## SKIV2L2 Ski2 like RNA helicase 2, Gallus gallus

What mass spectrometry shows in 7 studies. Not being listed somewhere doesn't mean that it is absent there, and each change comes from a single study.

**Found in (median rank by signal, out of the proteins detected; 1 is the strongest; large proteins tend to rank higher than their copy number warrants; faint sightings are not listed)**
  bursa of Fabricius (Gallus gallus with Reticuloendotheliosis virus)  no. 360 of 5600 (1 study)
  midbrain  no. 580 of 5800 (1 study)
  DT40 cells  no. 790 of 4100 (1 study)
  chondrogenic micromass culture  no. 990 of 5900 (1 study)
  brain  no. 3000 of 6300 (1 study)
  liver  no. 3200 of 5300 (1 study)

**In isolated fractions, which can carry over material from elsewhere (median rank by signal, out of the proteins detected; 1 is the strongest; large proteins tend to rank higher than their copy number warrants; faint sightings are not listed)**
  DT40 cells, chromatin  no. 280 of 4200 (1 study)

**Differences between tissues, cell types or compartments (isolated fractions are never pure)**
  migrasomes (collagen) vs cell body [Gallus gallus embryo cells]: 1.4x lower (n=3)
  migrasomes (trypsin) vs cell body [Gallus gallus embryo cells]: 1.6x lower (n=2)